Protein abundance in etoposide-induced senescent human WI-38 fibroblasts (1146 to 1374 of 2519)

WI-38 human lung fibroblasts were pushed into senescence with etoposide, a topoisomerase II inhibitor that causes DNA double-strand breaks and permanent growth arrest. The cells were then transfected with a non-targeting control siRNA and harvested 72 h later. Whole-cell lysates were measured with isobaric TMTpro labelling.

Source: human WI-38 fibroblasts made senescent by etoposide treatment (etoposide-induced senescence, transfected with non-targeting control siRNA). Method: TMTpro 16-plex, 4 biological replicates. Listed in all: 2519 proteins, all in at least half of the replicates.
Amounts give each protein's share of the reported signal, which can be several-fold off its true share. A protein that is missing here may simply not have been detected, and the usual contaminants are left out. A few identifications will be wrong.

rank	gene	description	abundance (ppm)
1146	EIF3D	Eukaryotic translation initiation factor 3 subunit D	110
1147	PXN	Paxillin	110
1148	NME1	Nucleoside diphosphate kinase A	110
1149	YBX3	Y-box-binding protein 3	110
1150	WDR11	WD repeat-containing protein 11	110
1151	MAPK3	Mitogen-activated protein kinase 3	110
1152	DAD1	Dolichyl-diphosphooligosaccharide--protein glycosyltransferase subunit DAD1	110
1153	HNRNPH2	Heterogeneous nuclear ribonucleoprotein H2	110
1154	ELAVL1	ELAV-like protein 1	110
1155	MXRA7	Matrix-remodeling-associated protein 7	110
1156	ATP6V0D1	V-type proton ATPase subunit d 1	110
1157	EFTUD2	116 kDa U5 small nuclear ribonucleoprotein component	110
1158	SCAMP4	Secretory carrier-associated membrane protein 4	110
1159	GOLGA3	Golgin subfamily A member 3	110
1160	PTPN11	Tyrosine-protein phosphatase non-receptor type 11	110
1161	ARPC3	Actin-related protein 2/3 complex subunit 3	110
1162	CPPED1	Serine/threonine-protein phosphatase CPPED1	110
1163	DDX21	Nucleolar RNA helicase 2	110
1164	ASS1	Argininosuccinate synthase	110
1165	MCTS1	Malignant T-cell-amplified sequence 1	110
1166	ACBD3	Golgi resident protein GCP60	110
1167	H2BC11	Histone H2B type 1-J	110
1168	EIF4G3	Eukaryotic translation initiation factor 4 gamma 3	110
1169	PLAU	Urokinase-type plasminogen activator	110
1170	STAT3	Signal transducer and activator of transcription 3	110
1171	PSMD5	26S proteasome non-ATPase regulatory subunit 5	110
1172	TPP2	Tripeptidyl-peptidase 2	110
1173	NUDT5	ADP-sugar pyrophosphatase	110
1174	FDPS	Farnesyl pyrophosphate synthase	110
1175	EIF3M	Eukaryotic translation initiation factor 3 subunit M	100
1176	STK10	Serine/threonine-protein kinase 10	100
1177	MYBBP1A	Myb-binding protein 1A	100
1178	RPL21	Large ribosomal subunit protein eL21	100
1179	PDCD10	Programmed cell death protein 10	100
1180	EIF2A	Eukaryotic translation initiation factor 2A	100
1181	NRDC	Nardilysin	100
1182	CSNK2A1	Casein kinase II subunit alpha	100
1183	LONP1	Lon protease homolog, mitochondrial	100
1184	DRG2	Developmentally-regulated GTP-binding protein 2	100
1185	TSPO	Translocator protein	100
1186	CMAS	N-acylneuraminate cytidylyltransferase	100
1187	DDX6	Probable ATP-dependent RNA helicase DDX6	100
1188	TTYH3	Protein tweety homolog 3	100
1189	CAV2	Caveolin-2	100
1190	SRRM2	Serine/arginine repetitive matrix protein 2	100
1191	F3	Tissue factor	100
1192	PARP9	Protein mono-ADP-ribosyltransferase PARP9	100
1193	ACAP2	Arf-GAP with coiled-coil, ANK repeat and PH domain-containing protein 2	100
1194	NIPSNAP1	Protein NipSnap homolog 1	100
1195	UCHL3	Ubiquitin carboxyl-terminal hydrolase isozyme L3	100
1196	SLC38A2	Sodium-coupled neutral amino acid symporter 2	100
1197	CFL2	Cofilin-2	100
1198	LACTB	Serine beta-lactamase-like protein LACTB, mitochondrial	100
1199	EIF4A3	Eukaryotic initiation factor 4A-III	100
1200	AP3S1	AP-3 complex subunit sigma-1	100
1201	CEP170	Centrosomal protein of 170 kDa	100
1202	MAGED2	Melanoma-associated antigen D2	100
1203	CYFIP1	Cytoplasmic FMR1-interacting protein 1	100
1204	TRIP10	Cdc42-interacting protein 4	100
1205	FKBP3	Peptidyl-prolyl cis-trans isomerase FKBP3	99
1206	POR	NADPH--cytochrome P450 reductase	99
1207	NPLOC4	Nuclear protein localization protein 4 homolog	98
1208	UBE2D3	Ubiquitin-conjugating enzyme E2 D3	98
1209	DLAT	Dihydrolipoyllysine-residue acetyltransferase component of pyruvate dehydrogenase complex, mitochondrial	98
1210	FUBP3	Far upstream element-binding protein 3	98
1211	POFUT1	GDP-fucose protein O-fucosyltransferase 1	98
1212	GART	Trifunctional purine biosynthetic protein adenosine-3	98
1213	SNX9	Sorting nexin-9	98
1214	SUMO2	Small ubiquitin-related modifier 2	98
1215	RAB13	Ras-related protein Rab-13	97
1216	PSMD7	26S proteasome non-ATPase regulatory subunit 7	97
1217	UBR4	E3 ubiquitin-protein ligase UBR4	97
1218	ECE1	Endothelin-converting enzyme 1	97
1219	CUL2	Cullin-2	97
1220	SPCS3	Signal peptidase complex subunit 3	97
1221	ERC1	ELKS/Rab6-interacting/CAST family member 1	97
1222	DTYMK	Thymidylate kinase	97
1223	LGALS3BP	Galectin-3-binding protein	96
1224	NOP58	Nucleolar protein 58	96
1225	ESYT2	Extended synaptotagmin-2	96
1226	CHMP2A	Charged multivesicular body protein 2a	96
1227	CRK	Adapter molecule crk	96
1228	RPL32	Large ribosomal subunit protein eL32	95
1229	ACSL4	Long-chain-fatty-acid--CoA ligase 4	95
1230	ARPC5	Actin-related protein 2/3 complex subunit 5	95
1231	RELA	Transcription factor p65	95
1232	PHGDH	D-3-phosphoglycerate dehydrogenase	95
1233	SRPRB	Signal recognition particle receptor subunit beta	95
1234	ABCF1	ATP-binding cassette sub-family F member 1	94
1235	ATL1	Atlastin-1	94
1236	TRAP1	Heat shock protein 75 kDa, mitochondrial	94
1237	TM9SF2	Transmembrane 9 superfamily member 2	94
1238	NECTIN2	Nectin-2	94
1239	FAH	Fumarylacetoacetase	94
1240	NDUFS2	NADH dehydrogenase [ubiquinone] iron-sulfur protein 2, mitochondrial	94
1241	EIF6	Eukaryotic translation initiation factor 6	93
1242	MRC2	C-type mannose receptor 2	93
1243	PPP5C	Serine/threonine-protein phosphatase 5	93
1244	MTHFD1L	Monofunctional C1-tetrahydrofolate synthase, mitochondrial	93
1245	UFM1	Ubiquitin-fold modifier 1	93
1246	TIGAR	Fructose-2,6-bisphosphatase TIGAR	93
1247	FAF2	FAS-associated factor 2	93
1248	COL5A1	Collagen alpha-1(V) chain	93
1249	CCDC22	Coiled-coil domain-containing protein 22	92
1250	RCN3	Reticulocalbin-3	92
1251	MIA3	Transport and Golgi organization protein 1 homolog	91
1252	ADAM10	Disintegrin and metalloproteinase domain-containing protein 10	91
1253	LNPK	Endoplasmic reticulum junction formation protein lunapark	91
1254	PRPF40A	Pre-mRNA-processing factor 40 homolog A	91
1255	STAU1	Double-stranded RNA-binding protein Staufen homolog 1	91
1256	ATP1B1	Sodium/potassium-transporting ATPase subunit beta-1	91
1257	WDR44	WD repeat-containing protein 44	91
1258	PPIE	Peptidyl-prolyl cis-trans isomerase E	91
1259	CPNE2	Copine-2	90
1260	PLAA	Phospholipase A-2-activating protein	90
1261	CDK6	Cyclin-dependent kinase 6	90
1262	ZC3HAV1	Zinc finger CCCH-type antiviral protein 1	90
1263	ZNF207	BUB3-interacting and GLEBS motif-containing protein ZNF207	90
1264	RPS21	Small ribosomal subunit protein eS21	90
1265	GALK1	Galactokinase	90
1266	RPL23A	Large ribosomal subunit protein uL23	89
1267	AFAP1	Actin filament-associated protein 1	89
1268	GLOD4	Glyoxalase domain-containing protein 4	89
1269	API5	Apoptosis inhibitor 5	89
1270	ALDH7A1	Alpha-aminoadipic semialdehyde dehydrogenase	89
1271	PGP	Glycerol-3-phosphate phosphatase	89
1272	BCL2L13	Bcl-2-like protein 13	89
1273	GNPDA1	Glucosamine-6-phosphate deaminase 1	89
1274	VKORC1	Vitamin K epoxide reductase complex subunit 1	88
1275	CALM3	Calmodulin	88
1276	SF3B2	Splicing factor 3B subunit 2	88
1277	MOB1B	MOB kinase activator 1B	88
1278	ACAA1	3-ketoacyl-CoA thiolase, peroxisomal	87
1279	PGM2	Phosphopentomutase	87
1280	PTGES3	Prostaglandin E synthase 3	87
1281	SNX2	Sorting nexin-2	87
1282	ECI2	Enoyl-CoA delta isomerase 2	87
1283	CD151	CD151 antigen	87
1284	ITGA3	Integrin alpha-3	87
1285	PPM1F	Protein phosphatase 1F	86
1286	PVR	Poliovirus receptor	86
1287	PYCR1	Pyrroline-5-carboxylate reductase 1, mitochondrial	86
1288	CLINT1	Clathrin interactor 1	86
1289	TBL2	Transducin beta-like protein 2	86
1290	ETHE1	Persulfide dioxygenase ETHE1, mitochondrial	86
1291	RBM39	RNA-binding protein 39	85
1292	ARPC5L	Actin-related protein 2/3 complex subunit 5-like protein	85
1293	ADD3	Gamma-adducin	85
1294	NME2P1	Putative nucleoside diphosphate kinase	85
1295	HEBP1	Heme-binding protein 1	85
1296	NUP93	Nuclear pore complex protein Nup93	85
1297	LNPEP	Leucyl-cystinyl aminopeptidase	85
1298	RER1	Protein RER1	84
1299	H6PD	GDH/6PGL endoplasmic bifunctional protein	84
1300	TP53I3	Quinone oxidoreductase PIG3	84
1301	RPLP2	Large ribosomal subunit protein P2	84
1302	PUF60	Poly(U)-binding-splicing factor PUF60	83
1303	ARF5	ADP-ribosylation factor 5	83
1304	XIRP1	Xin actin-binding repeat-containing protein 1	83
1305	NECAP2	Adaptin ear-binding coat-associated protein 2	83
1306	DCN	Decorin	83
1307	PMPCB	Mitochondrial-processing peptidase subunit beta	83
1308	RETSAT	All-trans-retinol 13,14-reductase	83
1309	NMI	N-myc-interactor	83
1310	FSTL1	Follistatin-related protein 1	82
1311	RAB8A	Ras-related protein Rab-8A	82
1312	EML1	Echinoderm microtubule-associated protein-like 1	82
1313	SCAMP3	Secretory carrier-associated membrane protein 3	82
1314	NOP2	28S rRNA (cytosine(4447)-C(5))-methyltransferase	82
1315	TES	Testin	82
1316	MGST1	Microsomal glutathione S-transferase 1	82
1317	PNP	Purine nucleoside phosphorylase	81
1318	DHCR24	Delta(24)-sterol reductase	81
1319	EWSR1	RNA-binding protein EWS	81
1320	NDUFA13	NADH dehydrogenase [ubiquinone] 1 alpha subcomplex subunit 13	81
1321	SNRNP200	U5 small nuclear ribonucleoprotein 200 kDa helicase	81
1322	SUB1	Activated RNA polymerase II transcriptional coactivator p15	81
1323	PAFAH1B2	Platelet-activating factor acetylhydrolase IB subunit alpha2	81
1324	CYB5A	Cytochrome b5	81
1325	AKT1	RAC-alpha serine/threonine-protein kinase	81
1326	TSC22D2	TSC22 domain family protein 2	80
1327	NUMB	Protein numb homolog	80
1328	PGM5	Phosphoglucomutase-like protein 5	80
1329	TM9SF4	Transmembrane 9 superfamily member 4	80
1330	PCNA	Proliferating cell nuclear antigen	80
1331	DNAJC13	DnaJ homolog subfamily C member 13	80
1332	DNAJA2	DnaJ homolog subfamily A member 2	80
1333	LAMTOR3	Ragulator complex protein LAMTOR3	80
1334	RRAS	Ras-related protein R-Ras	80
1335	CDIPT	CDP-diacylglycerol--inositol 3-phosphatidyltransferase	80
1336	UNC45A	Protein unc-45 homolog A	79
1337	LYZ	Lysozyme C	79
1338	EXOC7	Exocyst complex component 7	79
1339	RRAGC	Ras-related GTP-binding protein C	79
1340	LIMS2	LIM and senescent cell antigen-like-containing domain protein 2	79
1341	ATP5MF	ATP synthase F(0) complex subunit f, mitochondrial	79
1342	ANP32A	Acidic leucine-rich nuclear phosphoprotein 32 family member A	78
1343	MAN2B1	Lysosomal alpha-mannosidase	78
1344	NRBP1	Nuclear receptor-binding protein	78
1345	DNPEP	Aspartyl aminopeptidase	78
1346	UQCRFS1	Cytochrome b-c1 complex subunit Rieske, mitochondrial	77
1347	MPZL1	Myelin protein zero-like protein 1	77
1348	PTRH2	Peptidyl-tRNA hydrolase 2, mitochondrial	77
1349	CP	Ceruloplasmin	76
1350	SIGMAR1	Sigma non-opioid intracellular receptor 1	76
1351	ATXN2	Ataxin-2	76
1352	MAGOH	Protein mago nashi homolog	76
1353	FDXR	NADPH:adrenodoxin oxidoreductase, mitochondrial	76
1354	PTPA	Serine/threonine-protein phosphatase 2A activator	76
1355	OCIAD1	OCIA domain-containing protein 1	76
1356	ITGA1	Integrin alpha-1	75
1357	NUMA1	Nuclear mitotic apparatus protein 1	75
1358	TAP2	Antigen peptide transporter 2	75
1359	NDUFV1	NADH dehydrogenase [ubiquinone] flavoprotein 1, mitochondrial	75
1360	CYP51A1	Lanosterol 14-alpha demethylase	75
1361	CPN1	Carboxypeptidase N catalytic chain	75
1362	TRIM21	E3 ubiquitin-protein ligase TRIM21	75
1363	PEPD	Xaa-Pro dipeptidase	75
1364	PSMB8	Proteasome subunit beta type-8	75
1365	CCDC6	Coiled-coil domain-containing protein 6	75
1366	DNAJC11	DnaJ homolog subfamily C member 11	75
1367	CUTA	Protein CutA	75
1368	GYS1	Glycogen [starch] synthase, muscle	75
1369	CARHSP1	Calcium-regulated heat-stable protein 1	75
1370	RO60	RNA-binding protein RO60	75
1371	TIPRL	TIP41-like protein	74
1372	ECPAS	Proteasome adapter and scaffold protein ECM29	74
1373	ACIN1	Apoptotic chromatin condensation inducer in the nucleus	74
1374	CHMP1A	Charged multivesicular body protein 1a	74